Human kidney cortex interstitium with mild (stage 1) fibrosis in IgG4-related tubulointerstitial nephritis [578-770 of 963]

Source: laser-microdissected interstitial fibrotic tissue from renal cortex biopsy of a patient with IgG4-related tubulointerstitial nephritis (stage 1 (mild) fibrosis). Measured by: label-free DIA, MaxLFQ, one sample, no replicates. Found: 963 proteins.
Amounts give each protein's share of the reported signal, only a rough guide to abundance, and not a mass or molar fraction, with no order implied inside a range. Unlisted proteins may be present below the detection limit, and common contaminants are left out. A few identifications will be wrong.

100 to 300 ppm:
gene	protein_id
AARS1	P49588
ABCE1	P61221
ACO1	P21399
ACTN1	P12814
ADSL	P30566
AGO1	Q9UL18
AHNAK	Q09666
ALDH1A1	P00352
ALDOC	P09972
ANXA1	P04083
ANXA4	P09525
ANXA7	P20073
AP3B1	O00203
APEX1	P27695
APIP	Q96GX9
ARHGAP1	Q07960
ARHGAP30	Q7Z6I6
ARHGAP9	Q9BRR9
ATP2A2	P16615
ATP2A3	Q93084
ATP5MG	O75964
ATP5PO	P48047
ATP6V0A1	Q93050
ATP6V1G1	O75348
AUH	Q13825
CAND1	Q86VP6
CASP3	P42574
CAT	P04040
CBX3	Q13185
CCDC88B	A6NC98
CCT4	P50991
CLIP1	P30622
COL14A1	Q05707
COL18A1	P39060
COPG1	Q9Y678
COX5A	P20674
CPNE1	Q99829
CPSF6	Q16630
CREB1	P16220
CSRP1	P21291
CTDP1	Q9Y5B0
CYB5R3	P00387
CYFIP2	Q96F07
DARS1	P14868
DDX21	Q9NR30
DDX46	Q7L014
DDX5	P17844
DEF6	Q9H4E7
DERL1	Q9BUN8
DGKA	P23743
DPP3	Q9NY33
DPP7	Q9UHL4
DPYD	Q12882
DRAP1	Q14919
DYNC1H1	Q14204
EBNA1BP2	Q99848
EEF1D	P29692
EFTUD2	Q15029
EHD1	Q9H4M9
EIF1AY/EIF1AX	O14602
EIF2A	Q9BY44
EIF2B3	Q9NR50
EIF2S3	P41091
EML4	Q9HC35
ERP44	Q9BS26
EVL	Q9UI08
FABP5	Q01469
FAM120A	Q9NZB2
FARSB	Q9NSD9
FBP1	P09467
FGA	P02671
FKBP4	Q02790
FLNB	O75369
FMNL1	O95466
FRYL	O94915
FTL	P02792
GAK	O14976
GALK1	P51570
GCN1	Q92616
GFM1	Q96RP9
GLCCI1	Q86VQ1
GLO1	Q04760
GMPPB	Q9Y5P6
GMPS	P49915
GNA13	Q14344
GNPDA1	P46926
GOLGA2	Q08379
GOT1	P17174
GPX1	P07203
HNRNPL	P14866
HNRNPUL2	Q1KMD3
HSPA4	P34932
IDH3A	P50213
IGBP1	P78318
IGHA1	P01876
IGHM	P01871
IGHV3-74	A0A0B4J1X5
IMPA1	P29218
IST1	P53990
JPT2	Q9H910
KARS1	Q15046
KIF13B	Q9NQT8
KPNB1	Q14974
LIMA1	Q9UHB6
LPP	Q93052
LRPPRC	P42704
LYPLA1	O75608
MAP4K1	Q92918
MAPK1	P28482
MECP2	P51608
MICAL1	Q8TDZ2
MT-CO2	P00403
MYO1C	O00159
MYO1G	B0I1T2
NAT10	Q9H0A0
NCCRP1	Q6ZVX7
NDUFA2	O43678
NDUFS1	P28331
NEK9	Q8TD19
NIPSNAP2	O75323
NRF1	Q16656
NUP153	P49790
PAFAH1B3	Q15102
PCK2	Q16822
PDCD5	O14737
PDE12	Q6L8Q7
PDLIM1	O00151
PFKP	Q01813
PGM1	P36871
PHB1	P35232
PHB2	Q99623
PLCG2	P16885
PLD3	Q8IV08
PLIN3	O60664
PPAT	Q06203
PPM1B	O75688
PPM1F	P49593
PPP2R5D	Q14738
PRKAR1A	P10644
PRPF19	Q9UMS4
PRRC2C	Q9Y520
PSMA2	P25787
PSMA7	O14818
PSMB4	P28070
PSMD5	Q16401
PSME2	Q9UL46
PYCR3	Q53H96
RAB18	Q9NP72
RAB1A	P62820
RAB5C	P51148
RANBP2	P49792
RANGAP1	P46060
RARS1	P54136
RECQL	P46063
RNF213	Q63HN8
RNPEP	Q9H4A4
RO60	P10155
RPA1	P27694
RPL34	P49207
SARS2	Q9NP81
SEC16A	O15027
SEPTIN6	Q14141
SERPINB6	P35237
SFXN3	Q9BWM7
SH3GLB2	Q9NR46
SLTM	Q9NWH9
SMARCA5	O60264
SNRNP200	O75643
SNRNP70	P08621
SPCS2	Q15005
SPTAN1	Q13813
SQOR	Q9Y6N5
STK26	Q9P289
SUPT6H	Q7KZ85
SYNCRIP	O60506
TAP2	Q03519
TARDBP	Q13148
TCEAL5/TCEAL3	Q5H9L2
TGFBI	Q15582
TIAL1	Q01085
TMED10	P49755
TPD52	P55327
TUBB6	Q9BUF5
UBA6	A0AVT1
UBQLN4/UBQLN1	Q9NRR5
UFD1	Q92890
UQCRC1	P31930
USO1	O60763
USP10	Q14694
VARS1	P26640
WDR44	Q5JSH3
XRN2	Q9H0D6
YWHAH	Q04917